**Arabidopsis thaliana PAF2 (Proteasome subunit alpha type-1-B)**

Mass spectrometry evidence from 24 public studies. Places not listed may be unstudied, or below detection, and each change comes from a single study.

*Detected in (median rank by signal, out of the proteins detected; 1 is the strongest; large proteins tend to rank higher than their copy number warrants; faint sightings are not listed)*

root | rank 660 of 6600 (5 studies, 320 to 2800)
shoot | rank 1100 of 6100 (2 studies, 810 to 1300)
seedling | rank 1200 of 5000 (6 studies, 600 to 3300)
seedling (Arabidopsis thaliana with Actinacidiphila cocklensis) | rank 890 of 2400 (1 study)
seedling (Arabidopsis thaliana with Actinacidiphila bryophytorum) | rank 940 of 2400 (1 study)
rosette | rank 910 of 1600 (3 studies, 510 to 1600)
mature pollen | rank 1600 of 3700 (1 study)
leaf | rank 2200 of 3700 (3 studies, 660 to 2400)
whole plant | rank 3000 of 6500 (3 studies, 2300 to 4300)
seed | rank 4700 of 7800 (1 study)

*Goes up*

20 mM H2O2 (30 min) vs water control — rosettes of three-week-old Arabidopsis thaliana Col-0 plants — 2.2× (n=5)
150 mM NaCl for 2 days vs untreated, in Col-0 — seedlings of Arabidopsis thaliana Col-0 — 1.9× (n=3)
carbon starvation vs control with carbon — Arabidopsis thaliana Col-0 plants — 8.6× (n=4)
nitrogen starvation vs control with nitrogen — Arabidopsis thaliana Col-0 plants — 1.6× (n=4)
nitrogen starvation vs control with nitrogen, in atg5 knockout — Arabidopsis thaliana plants — 1.9× (n=4)
carbon starvation vs control with carbon, in atg7 knockout — Arabidopsis thaliana plants — 4.4× (n=4); this study has 2 more such comparisons

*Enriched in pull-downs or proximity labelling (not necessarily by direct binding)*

M1-linked tetraubiquitin pull-down vs monoubiquitin — pull-downs from leaves of four-week-old Arabidopsis thaliana plants 24 h after inoculation with Pseudomonas syringae pv. maculicola ES4326 — quantified only in M1 chains (n=3)
PAG1 pull-down vs untagged Col-0 control, both without ATP — affinity purifications from Arabidopsis thaliana seedlings — 170× (n=3)
RPT4a pull-down vs untagged Col-0 control, both without ATP — affinity purifications from Arabidopsis thaliana seedlings — 14× (n=3)
RPT4b pull-down vs untagged Col-0 control, both without ATP — affinity purifications from Arabidopsis thaliana seedlings — 7.5× (n=3)
PAG1 pull-down vs untagged Col-0 control, both with ATP — affinity purifications from Arabidopsis thaliana seedlings — 7.5× (n=3)
RPT4a pull-down vs untagged Col-0 control, both with ATP — affinity purifications from Arabidopsis thaliana seedlings — 8.9× (n=3)